## Saccharomyces cerevisiae CMP2 Serine/threonine-protein phosphatase 2B catalytic subunit A2

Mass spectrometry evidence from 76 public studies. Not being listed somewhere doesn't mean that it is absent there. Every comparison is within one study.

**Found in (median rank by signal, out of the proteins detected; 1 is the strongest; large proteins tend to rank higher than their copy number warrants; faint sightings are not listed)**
- cultured cells; no. 1300 of 3300 (66 studies, middle half 1100 to 1500)
- meiotic cells; no. 1200 of 2600 (1 study)
- colonies; no. 1300 of 2500 (1 study)

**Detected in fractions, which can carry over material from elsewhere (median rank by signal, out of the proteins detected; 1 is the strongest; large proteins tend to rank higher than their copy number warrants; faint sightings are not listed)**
- cultured cells, soluble fraction; no. 750 of 2700 (1 study)

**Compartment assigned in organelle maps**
- cytosol; yeast cells

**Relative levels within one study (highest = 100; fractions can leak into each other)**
- fractions of cultured cells: whole 100, carbonate-washed membranes 54, crude membranes 46, ER membranes, Rtn1 immunoisolation 43
- fractions of cultured cells: cytosol 100, 12,000 g pellet 23, 6,000 g pellet 22, 24,000 g pellet 18, down to 78,000 g pellet 2

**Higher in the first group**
- tunicamycin (4 h) vs untreated — wild-type Saccharomyces cerevisiae cells grown in SCD medium — 1.8x (n=4)
- nitrogen limitation (C/N 30) vs carbon limitation — Saccharomyces cerevisiae chemostat cultures at dilution rate 0.2 per hour — 1.4x (n=2)
- nitrogen limitation (C/N 50) vs carbon limitation — Saccharomyces cerevisiae chemostat cultures at dilution rate 0.2 per hour — 1.6x (n=2)
- ups1Δ vs wild type — Saccharomyces cerevisiae cells grown in synthetic complete glucose medium — 1.8x (n=4)
- 42 °C for 60 min vs 25 °C, Hsf1-depleted Msn2/4-deleted cells — Saccharomyces cerevisiae cells — 2.2x (n=3)
- 37 °C for 60 min vs 25 °C, Hsf1-depleted Msn2/4-deleted cells — Saccharomyces cerevisiae cells — 2.7x (n=3)
- Hsf1 depletion with Msn2/Msn4 deletion vs wild type, at 37 °C for 60 min — Saccharomyces cerevisiae cells — 4.7x (n=3)
- 41°C for 4 h vs 25°C, in wild-type — Saccharomyces cerevisiae BY4741 cells grown in YPD — 1.6x (n=3)
- desiccated and rehydrated soluble fraction vs total lysate — clarified lysate of Saccharomyces cerevisiae BY4742 cells from log-phase culture — 1.8x (n=3)
- 2 ug/ml tunicamycin (3 h) vs untreated — whole-cell homogenate of Saccharomyces cerevisiae (strain SSY122) cells grown in SCD medium — 1.7x (n=3)
- 37 °C vs 23 °C in wild type — mitochondria isolated from Saccharomyces cerevisiae YPH499 cells — quantified only in WT 37 °C (n=4)

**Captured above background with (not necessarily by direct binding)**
- eGFP-Atg8 pull-down vs untagged control — anti-GFP pull-downs from rapamycin-treated Saccharomyces cerevisiae cells — quantified only in eGFP-Atg8 bait (n=4)
- Prp43-TAP pull-down vs untagged control pull-down — TAP pull-downs from Saccharomyces cerevisiae BY4741 cells grown in YPD — 9.3x (n=4)
- microcystin-LR beads (rapamycin-treated cells) vs empty beads — pull-downs from Saccharomyces cerevisiae cell lysates — 160x (n=3)
- microcystin-LR beads (exponentially growing cells) vs empty beads — pull-downs from Saccharomyces cerevisiae cell lysates — 120x (n=3)

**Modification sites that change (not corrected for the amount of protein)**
- S309 phosphorylation (P14747): nitrogen starvation vs exponential growth, wild type — Saccharomyces cerevisiae wild-type cells grown in synthetic dextrose complete medium — 4.3x higher (n=6)
- T31 phosphorylation (P14747): rapamycin for 1 h vs untreated, in npr1 deletion cells — Saccharomyces cerevisiae cells grown in synthetic dextrose complete medium — 3.3x higher (n=3)
- T31 phosphorylation (P14747): 8 days of starvation vs exponential growth, both untreated — Saccharomyces cerevisiae cells grown in SD medium — 9.9x higher (n=3)
- T31 phosphorylation (P14747): heat shock vs exponential growth, both untreated — Saccharomyces cerevisiae cells grown in SD medium — 2.7x higher (n=3)
- T31 phosphorylation (P14747): nitrogen starvation vs exponential growth, wild type — Saccharomyces cerevisiae wild-type cells grown in synthetic dextrose complete medium — 3.5x higher (n=6)
- T481 phosphorylation (P14747): nitrogen starvation vs exponential growth, wild type — Saccharomyces cerevisiae wild-type cells grown in synthetic dextrose complete medium — 1.8x higher (n=6)